== Chlorocebus sabaeus PSMA7 (Proteasome subunit alpha type) [A0A0D9RT77] ==

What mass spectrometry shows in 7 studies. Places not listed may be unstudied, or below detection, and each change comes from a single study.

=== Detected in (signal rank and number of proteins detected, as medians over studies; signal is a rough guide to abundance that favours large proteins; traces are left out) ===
COS-7 cells  rank 320 of 7900 (1 study)
Vero E6 cells (Chlorocebus sabaeus with Severe acute respiratory syndrome coronavirus 2)  rank 280 of 2900 (6 studies, 170 to 510)
Vero E6 cells  rank 610 of 5100 (2 studies, 550 to 670)